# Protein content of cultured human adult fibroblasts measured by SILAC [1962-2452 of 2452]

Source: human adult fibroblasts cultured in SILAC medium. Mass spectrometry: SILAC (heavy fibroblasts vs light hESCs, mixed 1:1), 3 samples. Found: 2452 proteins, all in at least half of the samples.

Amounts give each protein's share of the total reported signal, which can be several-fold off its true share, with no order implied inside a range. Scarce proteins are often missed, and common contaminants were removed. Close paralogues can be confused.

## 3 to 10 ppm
gene name	description
AAAS	Aladin
ABCC1	Multidrug resistance-associated protein 1
ABI1	Abl interactor 1
ACAA1	3-ketoacyl-CoA thiolase, peroxisomal
ACO1	Cytoplasmic aconitate hydratase
ACP2	Lysosomal acid phosphatase
ACTN4	
ADD2	Beta-adducin
ADPGK	ADP-dependent glucokinase
AFDN	Afadin
AFG3L2	Mitochondrial inner membrane m-AAA protease component AFG3L2
AGO2/AGO3	Protein argonaute-2
AHNAK2	Protein AHNAK2
AIP	AH receptor-interacting protein
ALPL	Alkaline phosphatase, tissue-nonspecific isozyme
ANKHD1	Ankyrin repeat and KH domain-containing protein 1
ANXA4	Annexin A4
APOL2	Apolipoprotein L2
APOO	MICOS complex subunit MIC26
APRT	Adenine phosphoribosyltransferase
ARL8A	ADP-ribosylation factor-like protein 8A
ARMC10	Armadillo repeat-containing protein 10
ARMCX2	Armadillo repeat-containing X-linked protein 2
ARPC1A	Actin-related protein 2/3 complex subunit 1A
ATP13A3	Polyamine-transporting ATPase 13A3
ATP6AP1	V-type proton ATPase subunit S1
ATP6V0D1	V-type proton ATPase subunit d 1
ATP6V1G1	V-type proton ATPase subunit G 1
AXL	Tyrosine-protein kinase receptor UFO
BAX	Apoptosis regulator BAX
BAZ1B	Tyrosine-protein kinase BAZ1B
BCAT1	Branched-chain-amino-acid aminotransferase, cytosolic
BCKDHA	2-oxoisovalerate dehydrogenase subunit alpha, mitochondrial
BCKDHB	2-oxoisovalerate dehydrogenase subunit beta, mitochondrial
BLVRA	Biliverdin reductase A
BZW2	eIF5-mimic protein 1
C11orf54	Ester hydrolase C11orf54
C1GALT1C1	C1GALT1-specific chaperone 1
CAB39	Calcium-binding protein 39
CALHM5	Calcium homeostasis modulator protein 5
CAST	Calpastatin
CD2AP	CD2-associated protein
CDC42BPB	Serine/threonine-protein kinase MRCK beta
CDIPT	CDP-diacylglycerol--inositol 3-phosphatidyltransferase
CDS2	Phosphatidate cytidylyltransferase 2
CELF1	CUGBP Elav-like family member 1
CEP170	Centrosomal protein of 170 kDa
CHID1	Chitinase domain-containing protein 1
CIAO1	Probable cytosolic iron-sulfur protein assembly protein CIAO1
CLDN6	Claudin-6
CLTA	Clathrin light chain A
CLTCL1	Clathrin heavy chain 2
COL3A1	Collagen alpha-1(III) chain
COPS7B	COP9 signalosome complex subunit 7b
CORO7	Coronin-7
COX7A2L	Cytochrome c oxidase subunit 7A2-like, mitochondrial
CPSF3	Cleavage and polyadenylation specificity factor subunit 3
CPT2	Carnitine O-palmitoyltransferase 2, mitochondrial
CRABP1	Cellular retinoic acid-binding protein 1
CWC15	Spliceosome-associated protein CWC15 homolog
CYRIB	CYFIP-related Rac1 interactor B
CZIB	CXXC motif containing zinc binding protein
DAD1	Dolichyl-diphosphooligosaccharide--protein glycosyltransferase subunit DAD1
DAGLB	Diacylglycerol lipase-beta
DARS2	Aspartate--tRNA ligase, mitochondrial
DDI2	Protein DDI1 homolog 2
DDX54	ATP-dependent RNA helicase DDX54
DGKA	Diacylglycerol kinase alpha
DIABLO	Diablo IAP-binding mitochondrial protein
DNAJB6	DnaJ homolog subfamily B member 6
DNAJC3	DnaJ homolog subfamily C member 3
DNAJC9	DnaJ homolog subfamily C member 9
DOCK10	Dedicator of cytokinesis protein 10
DOCK5	Dedicator of cytokinesis protein 5
DPP3	Dipeptidyl peptidase 3
DPY30	Protein dpy-30 homolog
DSG2	Desmoglein-2
DUT	Deoxyuridine 5'-triphosphate nucleotidohydrolase, mitochondrial
EBP	3-beta-hydroxysteroid-Delta(8),Delta(7)-isomerase
EHBP1	EH domain-binding protein 1
EIF1B	Eukaryotic translation initiation factor 1b
EIF2B5	Translation initiation factor eIF2B subunit epsilon
EMC3	ER membrane protein complex subunit 3
EMC8	ER membrane protein complex subunit 8
EPCAM	Epithelial cell adhesion molecule
EPHA2	Ephrin type-A receptor 2
EPN1	Epsin-1
EPPK1	Epiplakin
ERCC2	General transcription and DNA repair factor IIH helicase subunit XPD
EXOC4	Exocyst complex component 4
FAM162A	Protein FAM162A
FBLIM1	Filamin-binding LIM protein 1
FKBP1A	Peptidyl-prolyl cis-trans isomerase FKBP1A
FNDC3A	Fibronectin type-III domain-containing protein 3A
FRMD6	FERM domain-containing protein 6
GAA	Lysosomal alpha-glucosidase
GCDH	Glutaryl-CoA dehydrogenase, mitochondrial
GFUS	GDP-L-fucose synthase
GGCT	Gamma-glutamylcyclotransferase
GHITM	Growth hormone-inducible transmembrane protein
GIGYF2	GRB10-interacting GYF protein 2
GLDC	Glycine dehydrogenase (decarboxylating), mitochondrial
GLOD4	Glyoxalase domain-containing protein 4
GLRX5	Glutaredoxin-related protein 5, mitochondrial
GLT8D1	Glycosyltransferase 8 domain-containing protein 1
GLYR1	Cytokine-like nuclear factor N-PAC
GNAI3	Guanine nucleotide-binding protein G(i) subunit alpha-3
GNPDA1	Glucosamine-6-phosphate deaminase 1
GNPNAT1	Glucosamine 6-phosphate N-acetyltransferase
GOLM1	Golgi membrane protein 1
GPR107	Protein GPR107
GPS1	COP9 signalosome complex subunit 1
GRB2	Growth factor receptor-bound protein 2
GRWD1	Glutamate-rich WD repeat-containing protein 1
GSR	Glutathione reductase, mitochondrial
GSS	Glutathione synthetase
GSTM2	Glutathione S-transferase Mu 2
GYS1	Glycogen [starch] synthase, muscle
HELLS	Lymphoid-specific helicase
HPCAL1/HPCA	Hippocalcin-like protein 1
HPRT1	Hypoxanthine-guanine phosphoribosyltransferase
HSPA2	Heat shock-related 70 kDa protein 2
HTATIP2	Protein HTATIP2
HYCC1	Hyccin
IAH1	Isoamyl acetate-hydrolyzing esterase 1 homolog
IDH3B	Isocitrate dehydrogenase [NAD] subunit beta, mitochondrial
ITCH	E3 ubiquitin-protein ligase Itchy homolog
ITPA	Inosine triphosphate pyrophosphatase
JAGN1	Protein jagunal homolog 1
JUP	Junction plakoglobin
KAT7	Histone acetyltransferase KAT7
KDSR	3-ketodihydrosphingosine reductase
KIF23	Kinesin-like protein KIF23
LANCL1	Glutathione S-transferase LANCL1
LARP4B	La-related protein 4B
LIPA	Lysosomal acid lipase/cholesteryl ester hydrolase
LMCD1	LIM and cysteine-rich domains protein 1
LMOD1	Leiomodin-1
LSM14B	Protein LSM14 homolog B
LSM6	U6 snRNA-associated Sm-like protein LSm6
LUC7L2/FMC1	Putative RNA-binding protein Luc7-like 2
LYPLA1	Acyl-protein thioesterase 1
MAD2L1	Mitotic spindle assembly checkpoint protein MAD2A
MAP2K1	Dual specificity mitogen-activated protein kinase kinase 1
MCCC2	Methylcrotonoyl-CoA carboxylase beta chain, mitochondrial
MCM3AP	Germinal-center associated nuclear protein
MCMBP	Mini-chromosome maintenance complex-binding protein
MICAL1	[F-actin]-monooxygenase MICAL1
MICAL2	[F-actin]-monooxygenase MICAL2
MIX23	Protein MIX23
MMP2	72 kDa type IV collagenase
MMS19	MMS19 nucleotide excision repair protein homolog
MORF4L1	Mortality factor 4-like protein 1
MOV10	Helicase MOV-10
MPC2	Mitochondrial pyruvate carrier 2
MPHOSPH10	U3 small nucleolar ribonucleoprotein protein MPP10
MPST	3-mercaptopyruvate sulfurtransferase
MRE11	Double-strand break repair protein MRE11
MRPL1	Large ribosomal subunit protein uL1m
MRPL11	Large ribosomal subunit protein uL11m
MRPL22	Large ribosomal subunit protein uL22m
MRPL4	Large ribosomal subunit protein uL4m
MRPL40	Large ribosomal subunit protein mL40
MRPL45	Large ribosomal subunit protein mL45
MRPL47	Large ribosomal subunit protein uL29m
MRPL49	Large ribosomal subunit protein mL49
MRPL9	Large ribosomal subunit protein bL9m
MRPS10	Small ribosomal subunit protein uS10m
MRPS18B	Small ribosomal subunit protein mS40
MRPS23	Small ribosomal subunit protein mS23
MRPS25	Small ribosomal subunit protein mS25
MRPS27	Small ribosomal subunit protein mS27
MRPS30	Large ribosomal subunit protein mL65
MRPS31	Small ribosomal subunit protein mS31
MRPS34	Small ribosomal subunit protein mS34
MRPS7	Small ribosomal subunit protein uS7m
MRPS9	Small ribosomal subunit protein uS9m
MRTO4	mRNA turnover protein 4 homolog
MT1X/MT1G/MT2A	Metallothionein-1X
MTA1	Metastasis-associated protein MTA1
MTCL1	Microtubule cross-linking factor 1
NCAPH	Condensin complex subunit 2
NDC1	Nucleoporin NDC1
NDUFA12	NADH dehydrogenase [ubiquinone] 1 alpha subcomplex subunit 12
NDUFAB1	Acyl carrier protein, mitochondrial
NDUFB8	NADH dehydrogenase [ubiquinone] 1 beta subcomplex subunit 8, mitochondrial
NFIC	Nuclear factor 1 C-type
NHERF1	Na(+)/H(+) exchange regulatory cofactor NHE-RF1
NIF3L1	NIF3-like protein 1
NIT2	Omega-amidase NIT2
NME1	Nucleoside diphosphate kinase A
NOL6	Nucleolar protein 6
NOL7	U3 small nucleolar RNA-associated protein NOL7
NOLC1	Nucleolar and coiled-body phosphoprotein 1
NOP14	Nucleolar protein 14
NOSIP	Nitric oxide synthase-interacting protein
NOTCH3	Neurogenic locus notch homolog protein 3
NPM3	Nucleoplasmin-3
NRAS	GTPase NRas
NSA2	Ribosome biogenesis protein NSA2 homolog
NT5DC3	5'-nucleotidase domain-containing protein 3
NUP62	Nuclear pore glycoprotein p62
NXN	Nucleoredoxin
OCLN	Occludin
OSBP	Oxysterol-binding protein 1
OXA1L	Mitochondrial inner membrane protein OXA1L
OXSR1	Serine/threonine-protein kinase OSR1
PBRM1	Protein polybromo-1
PEF1	Peflin
PEPD	Xaa-Pro dipeptidase
PERP	p53 apoptosis effector related to PMP-22
PFDN5	Prefoldin subunit 5
PFN2	Profilin-2
PGAM5	Serine/threonine-protein phosphatase PGAM5, mitochondrial
PHF5A	PHD finger-like domain-containing protein 5A
PI4K2A	Phosphatidylinositol 4-kinase type 2-alpha
PIP4K2A	Phosphatidylinositol 5-phosphate 4-kinase type-2 alpha
PNPT1	Polyribonucleotide nucleotidyltransferase 1, mitochondrial
POGLUT1	Protein O-glucosyltransferase 1
POLDIP2	Polymerase delta-interacting protein 2
POLR2A	DNA-directed RNA polymerase II subunit RPB1
POLR2E	DNA-directed RNA polymerases I, II, and III subunit RPABC1
POLR2H	DNA-directed RNA polymerases I, II, and III subunit RPABC3
POLR2J/POLR2J3/POLR2J2	DNA-directed RNA polymerase II subunit RPB11-a
POP1	Ribonucleases P/MRP protein subunit POP1
PPAT	Amidophosphoribosyltransferase
PPIH	Peptidyl-prolyl cis-trans isomerase H
PPIL4	Peptidyl-prolyl cis-trans isomerase-like 4
PPME1	Protein phosphatase methylesterase 1
PPP3CA/PPP3CB	Protein phosphatase 3 catalytic subunit alpha
PPP5C	Serine/threonine-protein phosphatase 5
PPT1	Palmitoyl-protein thioesterase 1
PREB	Guanine nucleotide-exchange factor SEC12
PRP4K	Serine/threonine-protein kinase PRP4 homolog
PRPF38B	Pre-mRNA-splicing factor 38B
PRPSAP1	Phosphoribosyl pyrophosphate synthase-associated protein 1
PRPSAP2	Phosphoribosyl pyrophosphate synthase-associated protein 2
PRRC2C	Protein PRRC2C
PSMG1	Proteasome assembly chaperone 1
PTGES2	Prostaglandin E synthase 2
PTK2	Focal adhesion kinase 1
PTPN11	Tyrosine-protein phosphatase non-receptor type 11
PTPN12	Tyrosine-protein phosphatase non-receptor type 12
PTRH2	Peptidyl-tRNA hydrolase 2, mitochondrial
PUS7	Pseudouridylate synthase 7 homolog
PWP1	Periodic tryptophan protein 1 homolog
PWP2	Periodic tryptophan protein 2 homolog
Q86U75	
QDPR	Dihydropteridine reductase
RAB13	Ras-related protein Rab-13
RAB8A	Ras-related protein Rab-8A
RAD50	DNA repair protein RAD50
RANBP3	Ran-binding protein 3
RBM4/RBM4B	RNA-binding protein 4
RBPJ	Recombining binding protein suppressor of hairless
RBPMS	RNA-binding protein with multiple splicing
RFC3	Replication factor C subunit 3
RFC5	Replication factor C subunit 5
RGPD3/RGPD4/RGPD8/…	RanBP2-like and GRIP domain-containing protein 3
RO60	RNA-binding protein RO60
ROCK1	Rho-associated protein kinase 1
RRM2	Ribonucleoside-diphosphate reductase subunit M2
RRP1	Ribosomal RNA processing protein 1 homolog A
RRS1	Ribosome biogenesis regulatory protein homolog
RSL24D1	Probable ribosome biogenesis protein RLP24
SAE1	SUMO-activating enzyme subunit 1
SAFB2	Scaffold attachment factor B2
SAP30BP	SAP30-binding protein
SCAF4/SCAF8	SR-related and CTD-associated factor 4
SCO1	Protein SCO1 homolog, mitochondrial
SCRN1	Secernin-1
SDC1	Syndecan-1
SDF4	45 kDa calcium-binding protein
SEC23B	Protein transport protein Sec23B
SEC23IP	SEC23-interacting protein
SEC24A	Protein transport protein Sec24A
SHC1	SHC-transforming protein 1
SIN3A	Paired amphipathic helix protein Sin3a
SKIC3	Superkiller complex protein 3
SKIV2L	Helicase SKI2W
SLC16A1	Monocarboxylate transporter 1
SLC29A1	Equilibrative nucleoside transporter 1
SLC30A1	Proton-coupled zinc antiporter SLC30A1
SLC39A7	Zinc transporter SLC39A7
SLC4A1AP	Kanadaptin
SLFN5	Schlafen family member 5
SMARCA2	SWI/SNF-related matrix-associated actin-dependent regulator of chromatin subfamily A member 2
SMARCAD1	SWI/SNF-related matrix-associated actin-dependent regulator of chromatin subfamily A containing DEAD/H box 1
SMCHD1	Structural maintenance of chromosomes flexible hinge domain-containing protein 1
SMN1	Survival motor neuron protein
SNX3	Sorting nexin-3
SOD1	Superoxide dismutase [Cu-Zn]
SPIN1	Spindlin-1
SPTLC2	Serine palmitoyltransferase 2
STAM2	Signal transducing adapter molecule 2
STRBP	Spermatid perinuclear RNA-binding protein
STXBP3	Syntaxin-binding protein 3
SUMO1/SUMO1P1	Small ubiquitin-related modifier 1
SYAP1	Synapse-associated protein 1
SYMPK	Symplekin
TACO1	Translational activator of cytochrome c oxidase 1
TAP2	Antigen peptide transporter 2
TBCE	Tubulin-specific chaperone E
TFCP2	Alpha-globin transcription factor CP2
TGOLN2	Trans-Golgi network integral membrane protein 2
THOC2	THO complex subunit 2
THOC5	THO complex subunit 5
THUMPD1	THUMP domain-containing protein 1
TIMM9	Mitochondrial import inner membrane translocase subunit Tim9
TMEM109	Voltage-gated monoatomic cation channel TMEM109
TMEM47	Transmembrane protein 47
TMEM97	Sigma intracellular receptor 2
TMF1	TATA element modulatory factor
TRABD	TraB domain-containing protein
TRIM22	E3 ubiquitin-protein ligase TRIM22
TRIM71	E3 ubiquitin-protein ligase TRIM71
TSNAX	Translin-associated protein X
TSPAN6	Tetraspanin-6
UBE2H	Ubiquitin-conjugating enzyme E2 H
UBE2O	(E3-independent) E2 ubiquitin-conjugating enzyme
UBE2V1	Ubiquitin-conjugating enzyme E2 variant 1
UBFD1	Ubiquitin domain-containing protein UBFD1
UFSP2	Ufm1-specific protease 2
UHRF1	E3 ubiquitin-protein ligase UHRF1
UMPS	Uridine 5'-monophosphate synthase
UQCC1	Ubiquinol-cytochrome c reductase complex assembly factor 1
UQCRQ	Cytochrome b-c1 complex subunit 8
UROD	Uroporphyrinogen decarboxylase
UTP14A	U3 small nucleolar RNA-associated protein 14 homolog A
UTP4	U3 small nucleolar RNA-associated protein 4 homolog
VAC14	Protein VAC14 homolog
VKORC1	Vitamin K epoxide reductase complex subunit 1
VLDLR	Very low-density lipoprotein receptor
VMA21	Vacuolar ATPase assembly integral membrane protein VMA21
WASHC2A/WASHC2C	WASH complex subunit 2A
WDR11	WD repeat-containing protein 11
WDR33	pre-mRNA 3' end processing protein WDR33
WDR5	WD repeat-containing protein 5
XRCC1	DNA repair protein XRCC1
YARS2	Tyrosine--tRNA ligase, mitochondrial
YIPF5	Protein YIPF5
YKT6	Synaptobrevin homolog YKT6
YME1L1	ATP-dependent zinc metalloprotease YME1L1
ZC3H7B	Zinc finger CCCH domain-containing protein 7B
ZCCHC8	Zinc finger CCHC domain-containing protein 8
ZMYND8	MYND-type zinc finger-containing chromatin reader ZMYND8

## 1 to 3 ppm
gene	protein
ABRACL	Costars family protein ABRACL
ADNP	Activity-dependent neuroprotector homeobox protein
AGO1	Protein argonaute-1
ALDH4A1	Delta-1-pyrroline-5-carboxylate dehydrogenase, mitochondrial
ASH2L	Set1/Ash2 histone methyltransferase complex subunit ASH2
ATAD3B	ATPase family AAA domain-containing protein 3B
ATG9A	Autophagy-related protein 9A
B4GALT1	Beta-1,4-galactosyltransferase 1
BCL2L13	Bcl-2-like protein 13
CADM1	Cell adhesion molecule 1
CBS	Cystathionine beta-synthase
CCDC50	Coiled-coil domain-containing protein 50
CD276	CD276 antigen
CD46	Membrane cofactor protein
CDC40	Pre-mRNA-processing factor 17
CDC73	Parafibromin
CHAMP1	Chromosome alignment-maintaining phosphoprotein 1
CNOT7	CCR4-NOT transcription complex subunit 7
CNTNAP1	Contactin-associated protein 1
COMMD9	COMM domain-containing protein 9
COX3	Cytochrome c oxidase subunit 3
CPSF1	Cleavage and polyadenylation specificity factor subunit 1
CUL4B	Cullin-4B
CUX1	Protein CASP
DCPS	m7GpppX diphosphatase
DDAH1	N(G),N(G)-dimethylarginine dimethylaminohydrolase 1
DDX24	ATP-dependent RNA helicase DDX24
DDX56	Probable ATP-dependent RNA helicase DDX56
DHTKD1	2-oxoadipate dehydrogenase complex component E1
DIDO1	Death-inducer obliterator 1
DPP7	Dipeptidyl peptidase 2
DUSP3	Dual specificity protein phosphatase 3
ECHDC1	Ethylmalonyl-CoA decarboxylase
EIF2B2	Translation initiation factor eIF2B subunit beta
ELAC2	Zinc phosphodiesterase ELAC protein 2
ELP3	Elongator complex protein 3
ESRP1	Epithelial splicing regulatory protein 1
F11R	Junctional adhesion molecule A
FECH	Ferrochelatase, mitochondrial
FHL3	Four and a half LIM domains protein 3
GCA	Grancalcin
GLTP	Glycolipid transfer protein
GMPPA	Mannose-1-phosphate guanylyltransferase regulatory subunit alpha
HTT	Huntingtin
IDE	Insulin-degrading enzyme
IDI1	Isopentenyl-diphosphate Delta-isomerase 1
IPO11	Importin-11
ITM2C	Integral membrane protein 2C
ITPR2	Inositol 1,4,5-trisphosphate-gated calcium channel ITPR2
KIF11	Kinesin-like protein KIF11
L1RE1	LINE-1 retrotransposable element ORF1 protein
LAMTOR2	Ragulator complex protein LAMTOR2
LARS2	Leucine--tRNA ligase, mitochondrial
LIG1	DNA ligase 1
LUC7L	Putative RNA-binding protein Luc7-like 1
LUM	Lumican
MAK16	Protein MAK16 homolog
MARCKSL1	MARCKS-related protein
MCL1	Induced myeloid leukemia cell differentiation protein Mcl-1
MMUT	Methylmalonyl-CoA mutase, mitochondrial
MRPL38	Large ribosomal subunit protein mL38
MYEF2	Myelin expression factor 2
NAE1	NEDD8-activating enzyme E1 regulatory subunit
NAXE	NAD(P)H-hydrate epimerase
NEDD4L	E3 ubiquitin-protein ligase NEDD4-like
NMD3	60S ribosomal export protein NMD3
NOC4L	Nucleolar complex protein 4 homolog
NUP210	Nuclear pore membrane glycoprotein 210
NUP35	Nucleoporin NUP35
ORC3	Origin recognition complex subunit 3
ORC5	Origin recognition complex subunit 5
PAFAH1B2	Platelet-activating factor acetylhydrolase IB subunit alpha2
PAFAH1B3	Platelet-activating factor acetylhydrolase IB subunit alpha1
PDCD5	Programmed cell death protein 5
PGM3	Phosphoacetylglucosamine mutase
PKD2	Polycystin-2
PLK1	Serine/threonine-protein kinase PLK1
PLSCR1	Phospholipid scramblase 1
POU5F1	POU domain protein
PPID	Peptidyl-prolyl cis-trans isomerase D
PPP2R1B	Serine/threonine-protein phosphatase 2A 65 kDa regulatory subunit A beta isoform
PQBP1	Polyglutamine-binding protein 1
PRORP	Mitochondrial ribonuclease P catalytic subunit
PSG5	Pregnancy-specific beta-1-glycoprotein 5
PTGR2	Prostaglandin reductase 2
PYCARD	Apoptosis-associated speck-like protein containing a CARD
QPRT	Nicotinate-nucleotide pyrophosphorylase [carboxylating]
RAB43	Ras-related protein Rab-43
RBM19	Probable RNA-binding protein 19
RRM2B	Ribonucleoside-diphosphate reductase subunit M2 B
SDAD1	Protein SDA1 homolog
SDC4	Syndecan-4
SEMA6A	Semaphorin-6A
SGTA	Small glutamine-rich tetratricopeptide repeat-containing protein alpha
SIPA1L1	Signal-induced proliferation-associated 1-like protein 1
SLC25A20	Mitochondrial carnitine/acylcarnitine carrier protein
SMPDL3B	Acid sphingomyelinase-like phosphodiesterase 3b
STRIP1	Striatin-interacting protein 1
STRN4	Striatin-4
SULF1	Extracellular sulfatase Sulf-1
SVIL	Supervillin
TAMM41	Phosphatidate cytidylyltransferase, mitochondrial
TBCB	Tubulin-folding cofactor B
TBCD	Tubulin-specific chaperone D
TFB2M	Dimethyladenosine transferase 2, mitochondrial
THYN1	Thymocyte nuclear protein 1
TIGAR	Fructose-2,6-bisphosphatase TIGAR
TK1	Thymidine kinase, cytosolic
TRIM33	E3 ubiquitin-protein ligase TRIM33
TUBA4A	Tubulin alpha-4A chain
UBXN6	UBX domain-containing protein 6
UPP1	Uridine phosphorylase 1
UQCRH/UQCRHL	Cytochrome b-c1 complex subunit 6, mitochondrial
USP4	Ubiquitin carboxyl-terminal hydrolase 4
VPS53	Vacuolar protein sorting-associated protein 53 homolog
VRK1	Serine/threonine-protein kinase VRK1
VRTN	Vertnin
WTAP	Pre-mRNA-splicing regulator WTAP
ZNF207	BUB3-interacting and GLEBS motif-containing protein ZNF207
ZNF638	Zinc finger protein 638

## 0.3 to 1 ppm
gene name	protein
CALB1	Calbindin
CCNB1	G2/mitotic-specific cyclin-B1
CHMP4B	Charged multivesicular body protein 4b
CKMT1A	Creatine kinase U-type, mitochondrial
EXTL2	Exostosin-like 2
GATAD2A	Transcriptional repressor p66-alpha
GNA14	Guanine nucleotide-binding protein subunit alpha-14
GTF3C3	General transcription factor 3C polypeptide 3
GXYLT1	Glucoside xylosyltransferase 1
HCCS	Holocytochrome c-type synthase
IPO8	Importin-8
ISYNA1	Inositol-3-phosphate synthase 1
KDM3B	Lysine-specific demethylase 3B
MRPS5	Small ribosomal subunit protein uS5m
MTMR9	Myotubularin-related protein 9
NAA50	N-alpha-acetyltransferase 50
NT5DC1	5'-nucleotidase domain-containing protein 1
PIK3C2A	Phosphatidylinositol 4-phosphate 3-kinase C2 domain-containing subunit alpha
POGZ	Pogo transposable element with ZNF domain
RCL1	RNA 3'-terminal phosphate cyclase-like protein
SPC25	Kinetochore protein Spc25
TACC3	Transforming acidic coiled-coil-containing protein 3
TTLL12	Tubulin--tyrosine ligase-like protein 12
UBE2L3	Ubiquitin-conjugating enzyme E2 L3

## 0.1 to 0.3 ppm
gene name	name
ANK3	Ankyrin-3